Caap1, Caspase activity and apoptosis inhibitor 1 in Mus musculus [Q8VDY9]

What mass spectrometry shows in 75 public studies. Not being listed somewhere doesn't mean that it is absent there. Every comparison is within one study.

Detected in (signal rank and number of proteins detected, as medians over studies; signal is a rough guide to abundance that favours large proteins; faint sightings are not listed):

astrocytes | rank 540 of 6200 (1 study)
IMG microglial cells | rank 3000 of 8100 (1 study)
RAW264.7 cells | rank 1900 of 2800 (1 study)
lung adenocarcinoma cells | rank 2700 of 5500 (1 study)
retina | rank 3100 of 6900 (2 studies, 2300 to 3800)
muscle stem cells | rank 3100 of 6900 (1 study)
lung fibroblasts | rank 3300 of 7100 (1 study)
B cells | rank 3500 of 7500 (1 study)
hepatocytes | rank 3000 of 5300 (2 studies, 2000 to 3900)
neuroblastoma tumor | rank 3800 of 8200 (2 studies, 3500 to 4200)
pancreatic cancer cells | rank 3600 of 7100 (1 study)
Th2 cells | rank 3700 of 7200 (1 study)
microglia | rank 3700 of 6700 (4 studies, 2300 to 4600)
embryonic stem cells | rank 3300 of 5100 (8 studies, middle half 3300 to 3800)
testis | rank 4500 of 8900 (2 studies, 4000 to 5100)
spinal cord macrophages | rank 4500 of 8400 (1 study)
embryonic fibroblasts | rank 4500 of 8400 (2 studies, 3900 to 5100)
splenic red pulp macrophages | rank 4000 of 6400 (1 study)
colon epithelium (Mus musculus with Citrobacter rodentium) | rank 4000 of 6300 (1 study)
hepatoma cells | rank 4700 of 8600 (1 study)
spleen | rank 4800 of 8600 (2 studies, 3800 to 5700)
mIMCD3 cells | rank 3800 of 5400 (1 study)
cerebral cortex | rank 4300 of 6800 (1 study)
CD8+ T cells | rank 4400 of 7100 (4 studies, 4000 to 4700)
cytotoxic T cells | rank 4300 of 6600 (1 study)
liver | rank 4900 of 7900 (5 studies, 2200 to 5400)
CD4+ T cells | rank 4600 of 7100 (3 studies, 4300 to 4800)
T cells | rank 4600 of 6800 (2 studies, 4000 to 5100)
bone marrow-derived macrophages | rank 4700 of 7100 (2 studies, 4300 to 5200)
somites | rank 4900 of 7500 (1 study)
B16-F10 cells | rank 4900 of 7400 (1 study)
colon epithelial cells | rank 4700 of 6800 (1 study)
anterior presomitic mesoderm | rank 5000 of 7500 (1 study)
blood progenitor cells | rank 5400 of 8300 (1 study)
embryo head | rank 5100 of 7400 (1 study)
posterior presomitic mesoderm | rank 5400 of 7800 (1 study)
BV-2 cells | rank 5600 of 8100 (1 study)
brain | rank 6300 of 9400 (1 study)
lung | rank 6600 of 9700 (1 study)
glomeruli | rank 6800 of 9700 (1 study)

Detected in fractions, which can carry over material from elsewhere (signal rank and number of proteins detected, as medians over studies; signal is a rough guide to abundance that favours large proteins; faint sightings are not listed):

embryonic stem cells, chromatin | rank 720 of 5400 (2 studies, 640 to 790)
C2C12 cells, nucleus | rank 1200 of 5800 (1 study)

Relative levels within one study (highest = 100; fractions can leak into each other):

microglia 100, BV-2 cells 36, cultured microglia 34
fractions of neural stem cells: nucleus 100, whole 40, cytosol 20

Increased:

wild-type C. rodentium-attached cells (6 dpi) vs uninfected — EpCAM+ colonic epithelial cells sorted from distal colon of C57BL/6 mice — 1.7x (n=3)
CRM12 C. rodentium-attached cells (6 dpi) vs uninfected — EpCAM+ colonic epithelial cells sorted from distal colon of C57BL/6 mice — 1.6x (n=3)
CYLD-deficient vs wild-type, day 3 of reprogramming — mouse embryonic fibroblasts and early iPSC colonies during reprogramming with Yamanaka factors — 1.7x (n=3)
CYLD-deficient vs wild-type, day 4 of reprogramming — mouse embryonic fibroblasts and early iPSC colonies during reprogramming with Yamanaka factors — 2.7x (n=3)
wild-type Citrobacter rodentium infection vs uninfected — intestinal epithelial cells isolated from the colon of mice — 1.5x (n=2)
zygotene vs leptotene spermatocytes — sorted male germ cells from mouse testis — 1.5x (n=3)

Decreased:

Myc knockout vs control — splenic follicular B cells from mice, sorted and activated in culture with anti-IgM and IL-4 for 24 h — 2.9x (n=3)
4 weeks vs 1 week of age — kidney of C57BL/6J mice — 2.7x (n=10)
Slc6a6 (TauT) knockout vs wild type — Lin-negative leukemia stem cells sorted from spleens of leukemic mice — 1.9x (n=5)
24 h 2D culture of primary hepatocytes vs whole liver — primary hepatocytes isolated from liver of adult male C57BL/6NTac mice and 2D-cultured vs liver of adult male C57BL/6NTac mice — 2.3x (n=8)

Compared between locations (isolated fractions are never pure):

nucleus vs whole cell input — mouse neural stem cells — 2.5x higher (n=4)
nucleus vs cytosol — mouse neural stem cells — 5.1x higher (n=4)

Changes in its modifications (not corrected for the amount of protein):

S307 phosphorylation (Q8VDY9): chronic insulin vs untreated, both insulin-stimulated — mouse 3T3-L1 adipocytes differentiated in culture — 1.6x higher (n=4)
S307 phosphorylation (Q8VDY9): JAK2 V617F vs wild-type JAK2, both untreated — mouse Ba/F3 pro-B cells expressing JAK2 — 1.6x lower (n=4)
S68 phosphorylation (Q8VDY9): insulin (100 nM, 10 min) vs no insulin, in control cells — mouse 3T3-L1 adipocytes differentiated in culture — 4.4x higher (n=6)
S68 phosphorylation (Q8VDY9): chronic insulin vs untreated, both insulin-stimulated — mouse 3T3-L1 adipocytes differentiated in culture — 13x lower (n=4)
S68 phosphorylation (Q8VDY9): JAK2 V617F vs wild-type JAK2, both untreated — mouse Ba/F3 pro-B cells expressing JAK2 — 3x higher (n=4)
S68 phosphorylation (Q8VDY9): EPO vs untreated, wild-type JAK2 — mouse Ba/F3 pro-B cells expressing JAK2 — 3.5x higher (n=4)
S68 phosphorylation (Q8VDY9): ruxolitinib and EPO vs EPO alone, wild-type JAK2 — mouse Ba/F3 pro-B cells expressing JAK2 — 4.4x lower (n=4)
S71 phosphorylation (Q8VDY9): JAK2 V617F vs wild-type JAK2, both untreated — mouse Ba/F3 pro-B cells expressing JAK2 — 2.9x higher (n=4)
S71 phosphorylation (Q8VDY9): EPO vs untreated, wild-type JAK2 — mouse Ba/F3 pro-B cells expressing JAK2 — 2.8x higher (n=4)
S73 phosphorylation (Q8VDY9): EPO vs untreated, wild-type JAK2 — mouse Ba/F3 pro-B cells expressing JAK2 — quantified only in WT EPO (n=4)
S74 phosphorylation (Q8VDY9): chronic insulin vs untreated, both insulin-stimulated — mouse 3T3-L1 adipocytes differentiated in culture — 9.3x lower (n=4)
T69 phosphorylation (Q8VDY9): 1 h of epiblast-like cell induction vs untreated — mouse embryonic stem cells (E14TG2a) differentiated towards epiblast-like cells — 10x higher (n=4)
T69 phosphorylation (Q8VDY9): 24 h of epiblast-like cell induction vs untreated — mouse embryonic stem cells (E14TG2a) differentiated towards epiblast-like cells — 8.6x higher (n=4)
T69 phosphorylation (Q8VDY9): AgRP neuron-activating transgene vs control genotype, both with intact Npy, 4 h stimulation — liver of mice — 2.7x higher (n=6)